**CADM3, Cell adhesion molecule 3 in Homo sapiens**

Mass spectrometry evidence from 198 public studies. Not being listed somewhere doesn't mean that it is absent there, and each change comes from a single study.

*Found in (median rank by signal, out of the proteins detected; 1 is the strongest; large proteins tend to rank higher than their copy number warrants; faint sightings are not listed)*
cerebellar cortex [no. 100 of 1500 (1 study)]
temporal cortex [no. 200 of 4800 (2 studies, 170 to 240)]
entorhinal cortex [no. 220 of 4800 (1 study)]
perirhinal cortex [no. 220 of 4900 (1 study)]
CA1 region of hippocampus [no. 260 of 5300 (1 study)]
cerebellum [no. 220 of 3700 (5 studies, 51 to 430)]
parietal cortex [no. 270 of 3700 (1 study)]
premotor cortex [no. 270 of 3700 (1 study)]
temporal lobe [no. 270 of 3800 (1 study)]
cerebral cortex [no. 360 of 5500 (5 studies, 260 to 740)]
hippocampus [no. 350 of 4100 (4 studies, 220 to 390)]
peripheral nerve [no. 120 of 450 (1 study)]
brainstem [no. 360 of 4000 (1 study)]
cerebrospinal fluid [no. 160 of 740 (30 studies, middle half 140 to 190)]
frontal cortex [no. 370 of 3500 (6 studies, 250 to 840)]
middle temporal gyrus [no. 390 of 3200 (1 study)]
occipital cortex [no. 430 of 3800 (1 study)]
motor cortex [no. 400 of 3000 (1 study)]
lens [no. 220 of 880 (2 studies, 150 to 300)]
white matter [no. 380 of 2600 (5 studies, 270 to 460)]
substantia nigra [no. 430 of 3200 (4 studies, 270 to 570)]
sensorimotor cortex [no. 440 of 3200 (1 study)]
amygdala [no. 350 of 1700 (1 study)]
hippocampal graft (Homo sapiens with Mus musculus) [no. 740 of 7600 (1 study)]
dorsolateral prefrontal cortex [no. 480 of 2800 (1 study)]
interventricular septum [no. 720 of 5400 (1 study)]
medulla oblongata [no. 550 of 2900 (1 study)]
olfactory bulb [no. 580 of 3000 (2 studies, 430 to 730)]
anterior lens capsule [no. 780 of 5500 (1 study)]
iPSC-derived midbrain dopaminergic neurons [no. 890 of 6800 (2 studies, 140 to 1600)]
brain [no. 670 of 3800 (5 studies, 210 to 1800)]
dentate gyrus [no. 820 of 4900 (1 study)]
aqueous humor [no. 520 of 1500 (2 studies, 440 to 610)]
trigeminal ganglion [no. 680 of 2300 (1 study)]
pericytes (Homo sapiens with Severe acute respiratory syndrome coronavirus 2) [no. 1200 of 6500 (1 study)]
prefrontal cortex [no. 610 of 1600 (3 studies, 220 to 1100)]
iPSC-derived neurons [no. 1300 of 6900 (5 studies, 530 to 2400)]
induced neurons [no. 1200 of 5900 (5 studies, 560 to 3500)]
pericytes (Homo sapiens with Human immunodeficiency virus 1 with Severe acute respiratory syndrome coronavirus 2) [no. 1300 of 6500 (1 study)]
sural nerve [no. 520 of 920 (1 study)]
pericytes [no. 1400 of 6500 (1 study)]
cortical organoids [no. 1200 of 4900 (3 studies, 1200 to 1800)]
medulloblastoma tumor [no. 1700 of 8300 (1 study)]
aortic valve [no. 1200 of 3800 (1 study)]
BEAS-2B cells [no. 960 of 2500 (1 study)]
pluripotent stem cell-derived neurons [no. 1300 of 4100 (1 study)]
retina [no. 1300 of 4100 (2 studies)]
iPSC-derived neural cells [no. 1800 of 8300 (1 study)]
high-grade glioma [no. 1200 of 3500 (2 studies, 870 to 1600)]
urine [no. 960 of 2000 (7 studies, 400 to 1200)]
iPSC-derived neuronal cells [no. 1900 of 7600 (1 study)]
meninges [no. 1100 of 2400 (1 study)]
glioblastoma [no. 1500 of 4300 (2 studies, 610 to 2400)]
muscle-tendon tissue [no. 1300 of 3000 (1 study)]
craniopharyngioma [no. 1400 of 3600 (1 study)]
ERα-CALUX cells [no. 1700 of 4700 (1 study)]
midbrain organoids [no. 1700 of 4400 (2 studies, 1000 to 2300)]
iPSC-derived dopaminergic neurons [no. 2400 of 8800 (1 study)]
colon submucosa/wall [no. 1400 of 3000 (1 study)]
CuFi-5 cells [no. 1600 of 3700 (1 study)]
glioblastoma tumor [no. 1600 of 3100 (1 study)]
iris [no. 1500 of 2800 (1 study)]
amniotic fluid [no. 1200 of 1800 (1 study)]
medulloblastoma [no. 2500 of 7700 (2 studies, 1700 to 3400)]
telencephalic organoids [no. 2300 of 5900 (1 study)]
olfactory mucosa [no. 1800 of 3300 (1 study)]
cerebral organoids [no. 2600 of 6800 (5 studies, 1800 to 3200)]
temporal artery [no. 2100 of 4200 (1 study)]
colon [no. 2500 of 5600 (2 studies, 2300 to 2700)]
iPSC-derived astrocytes [no. 2600 of 6100 (2 studies, 910 to 4300)]
placenta [no. 1700 of 2500 (1 study)]
iPSC-derived cortical neurons [no. 2500 of 5500 (2 studies, 1300 to 3700)]
differentiated neural progenitor cells [no. 2600 of 5900 (1 study)]
frontal lobe [no. 2000 of 3000 (1 study)]
glioblastoma primary cells [no. 2000 of 3200 (1 study)]
colon mucosa [no. 2600 of 4600 (2 studies)]
U2OS cells [no. 3400 of 7000 (6 studies, 2700 to 4300)]
brain organoids (Homo sapiens with Oropouche virus) [no. 3000 of 5200 (1 study)]
occipital artery [no. 2800 of 4200 (1 study)]
right atrial appendage [no. 2700 of 3900 (1 study)]
right atrium [no. 3300 of 5200 (2 studies)]
skin [no. 3300 of 5200 (1 study)]
choroid plexus organoids [no. 3700 of 6300 (1 study)]
thoracic aorta [no. 4000 of 6800 (1 study)]
synovial membrane [no. 4300 of 7000 (1 study)]
lung [no. 6000 of 8800 (1 study)]

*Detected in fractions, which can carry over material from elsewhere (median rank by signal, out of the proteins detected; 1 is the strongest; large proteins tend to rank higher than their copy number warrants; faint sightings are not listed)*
brain white matter, myelin [no. 69 of 4600 (1 study)]
brain, extracellular vesicles [no. 140 of 2400 (2 studies, 130 to 150)]
lens, urea-insoluble fraction [no. 73 of 400 (1 study)]
prefrontal cortex, large extracellular vesicles [no. 140 of 1100 (1 study)]
hippocampus, RIPA buffer extract [no. 290 of 4200 (1 study)]
prefrontal cortex, small extracellular vesicles [no. 95 of 440 (1 study)]
cerebral cortex, synaptosomes [no. 130 of 840 (1 study)]
cerebrospinal fluid, depleted of abundant proteins [no. 140 of 750 (3 studies, 110 to 180)]
cerebrospinal fluid, bead-enriched fraction [no. 200 of 1500 (1 study)]
white matter, extracellular vesicles [no. 320 of 3500 (1 study)]
angular gyrus, Sarkosyl-soluble fraction [no. 340 of 4000 (1 study)]
cerebral cortex, synaptoneurosomes [no. 420 of 5400 (1 study)]
spinal cord, synaptoneurosomes [no. 440 of 5500 (1 study)]
iPSC-derived motor neurons, synaptosomes [no. 350 of 3300 (1 study)]
frontal cortex, aggregate-depleted supernatant [no. 250 of 1500 (1 study)]
pancreatic stellate cells, cell surface [no. 350 of 1800 (1 study)]
middle frontal gyrus, membranes [no. 350 of 1700 (1 study)]
brain, sarkosyl-insoluble fraction [no. 440 of 2500 (1 study)]
iPSC-derived astrocytes, culture medium [no. 510 of 3100 (1 study)]
angular gyrus, sarkosyl-insoluble fraction [no. 1100 of 7500 (1 study)]
retina, RIPA buffer extract [no. 880 of 4600 (1 study)]
NB-EBC1 cells, plasma membrane [no. 1200 of 5000 (1 study)]
NBL-S cells, plasma membrane [no. 1300 of 4800 (1 study)]
neuroblastoma xenograft, plasma membrane [no. 1300 of 4300 (1 study)]

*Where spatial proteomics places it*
plasma membrane [U2OS cells, liver, iNeurons]

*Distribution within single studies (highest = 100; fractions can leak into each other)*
thyroid cancer cells 100, autonomic ganglia cancer cell lines 2
U2OS cells 100, RPE1 cells 3, HEK293T cells 3, HCT116 cells 2

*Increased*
human ASC/TERT1 adipose-derived mesenchymal stem cells carrying an empty vector; osteogenic induction for 14 days vs growth medium (day 0), mock control cells: quantified only in mock day 14 (n=3)
human ASC/TERT1 adipose-derived mesenchymal stem cells carrying a control shRNA vector; osteogenic induction for 14 days vs growth medium (day 0), control shRNA cells: quantified only in shCtrl day 14 (n=3)
human cerebral organoids derived from stem cells; day 43 vs day 0 of differentiation: 2.4x (n=4)
human cerebral organoids derived from stem cells; day 70 vs day 0 of differentiation: 3.6x (n=4)
human cerebral organoids derived from stem cells; day 120 vs day 0 of differentiation: 3.6x (n=4)
10-week cortical organoids differentiated from human induced pluripotent stem cells vs human induced pluripotent stem cells (UCLiOO017-A-1 line); cortical organoids (IDMA medium) vs undifferentiated iPSCs: quantified only in IDMA organoid (n=3)
10-week cortical organoids differentiated from human induced pluripotent stem cells vs human induced pluripotent stem cells (UCLiOO017-A-1 line); cortical organoids (BrainPhys medium) vs undifferentiated iPSCs: quantified only in BrainPhys organoid (n=3)
human neural stem cells differentiated in culture for 14 days vs human neural stem cells in culture; 14 days of differentiation (PBS) vs undifferentiated: 6.8x (n=3)
H9 human embryonic stem cells differentiating into induced neurons by NGN2 induction; day 1 vs day 0 of neuronal differentiation: 2.7x (n=2)
H9 human embryonic stem cells differentiating into induced neurons by NGN2 induction; day 2 vs day 0 of neuronal differentiation: 11x (n=2)
H9 human embryonic stem cells differentiating into induced neurons by NGN2 induction; day 4 vs day 0 of neuronal differentiation: 29x (n=2)
H9 human embryonic stem cells differentiating into induced neurons by NGN2 induction; day 6 vs day 0 of neuronal differentiation: 30x (n=2); this study has 3 more such comparisons
human iPSC-derived NGN2-induced glial-free excitatory neurons (igNeurons) differentiated from iPSCs; day 15 vs day 9 of differentiation: 2x (n=3)
human iPSC-derived cells carrying doxycycline-inducible NGN2, cultured feeder-free; day 7 of neuronal induction vs undifferentiated iPSCs: quantified only in Day 7 neurons (n=3)
human iPSC-derived cells carrying doxycycline-inducible NGN2, cultured feeder-free; day 14 of neuronal induction vs undifferentiated iPSCs: quantified only in Day 14 neurons (n=3)
human KOLF2.1J iPSCs differentiated into neurons in culture; day 3 of neuronal differentiation vs undifferentiated iPSCs: 6.2x (n=5)
human KOLF2.1J iPSCs differentiated into neurons in culture; day 7 of neuronal differentiation vs undifferentiated iPSCs: 12x (n=5)
human KOLF2.1J iPSCs differentiated into neurons in culture; day 10 of neuronal differentiation vs undifferentiated iPSCs: 11x (n=5)
human KOLF2.1J iPSCs differentiated into neurons in culture; day 14 of neuronal differentiation vs undifferentiated iPSCs: 15x (n=5); this study has 2 more such comparisons
human NGN3-inducible iPSC-derived neurons (NGN3m line) differentiated in culture; day 3 vs day 0 of doxycycline-induced NGN3 differentiation: quantified only in Day 3 (n=3)
human NGN3-inducible iPSC-derived neurons (NGN3m line) differentiated in culture; day 5 vs day 0 of doxycycline-induced NGN3 differentiation: quantified only in Day 5 (n=3)
human NGN3-inducible iPSC-derived neurons (NGN3m line) differentiated in culture; day 5 vs day 3 of doxycycline-induced NGN3 differentiation: 2.7x (n=3)
immortalized human KM155C25 skeletal muscle satellite cells; differentiation day 1 (24 h) vs proliferating myoblasts (day -1): 2.2x (n=3)
immortalized human KM155C25 skeletal muscle satellite cells; differentiation day 2 (48 h) vs proliferating myoblasts (day -1): 1.6x (n=3)
human LUHMES cells differentiated towards neurons in culture; day 15 of differentiation vs day 0, wild type: quantified only in WT day 15 (n=3)
human SH-SY5Y neuroblastoma cells; retinoic acid in 10% FBS for 6 days vs undifferentiated: quantified only in high RA d6 (n=3)
intact dorsal forebrain-enriched telencephalic organoids grown from human H9 embryonic stem cells; day 90 vs day 60: 1.6x (n=3)
urine of people in living kidney transplantation; recipients 4 weeks after transplantation vs donors before transplantation: 2.4x (n=23)
urine of people in living kidney transplantation; recipients 1 year after transplantation vs donors before transplantation: 3.7x (n=4)
human WaGa Merkel cell carcinoma cells; TA shRNA knockdown vs no knockdown, both with doxycycline for 9 days: 3.2x (n=3)

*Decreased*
adrenal gland tissue from children; adrenocortical tumour vs normal adrenal tissue: 1.6x (n=32)
brain organoids derived from human induced pluripotent stem cells; prototypic OROV BeAn infection vs mock: 2x (n=3)
brain organoids derived from human induced pluripotent stem cells; novel reassortant OROV infection vs mock: 1.7x (n=3)
cerebrospinal fluid from human patients; subarachnoid hemorrhage vs control: 1.9x (n=4)
colon tissue from colorectal cancer patients; colorectal cancer tumor vs adjacent normal tissue: 2.2x (n=45)
day-12 induced neurons derived from human H9 embryonic stem cells; ATG12 knockout vs wild type: 1.4x (n=3)
day-12 induced neurons derived from human H9 embryonic stem cells; Torin vs untreated, in quintuple ER-phagy receptor knockout: 1.3x (n=3)
small extracellular vesicles from the supernatant of human iPSC-derived astrocytes; TNFα and IL-1β stimulation (14 days) vs unstimulated: 3x (n=5)
human iPSC-derived (KOLF2.1J) neurons differentiated for 21 days; HSV-1 (MOI 1, 5 days) vs mock infection: 1.7x (n=3)
human MDA-MB-231 triple-negative breast cancer cells; TR-57 (150 nM, 48 h) vs DMSO vehicle: 2.6x (n=11)
in vitro differentiated human SGBS adipocytes; 10 µM TBBPA vs DMSO (8 days): 2x (n=4)
in vitro differentiated human SGBS adipocytes; 10 µM TBBPS vs DMSO (8 days): 1.8x (n=4)
in vitro differentiated human SGBS adipocytes; 10 µM TCBPS vs DMSO (8 days): 2.1x (n=4)
laser-microdissected grey matter of temporal cortex from human post-mortem brain; semantic dementia vs non-demented controls: 1.7x (n=22)
tissue-engineered human veins; reconditioning with whole blood vs decellularized: 1.3x (n=15)

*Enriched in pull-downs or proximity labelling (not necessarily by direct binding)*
surface-biotinylated proteins from immortalized human astrocyte cell line; biotin-labelled surface pull-down vs no-biotin control: quantified only in Astro biotin (n=3)

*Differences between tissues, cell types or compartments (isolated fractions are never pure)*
extracellular vesicles isolated by density gradient from postmortem brain tissue of individuals with Alzheimer's disease; density fraction 4 (endo-lysosomal-enriched EVs) vs fraction 1 (plasma membrane-enriched EVs): 1.7x lower (n=8)
extracellular vesicles isolated by density gradient from postmortem brain tissue of individuals with Alzheimer's disease; density fraction 8 vs fraction 1: 2.3x lower (n=5)
cortical brain tissue of healthy adult humans; isolated cerebral vessels vs bulk cortical tissue: 13x lower (n=4)
Homo sapiens cerebrospinal fluid; extracellular vesicles vs input CSF: 4.2x lower (n=2, technical repeats)
Homo sapiens white matter; purified myelin vs white matter homogenate: 2.6x higher (n=2)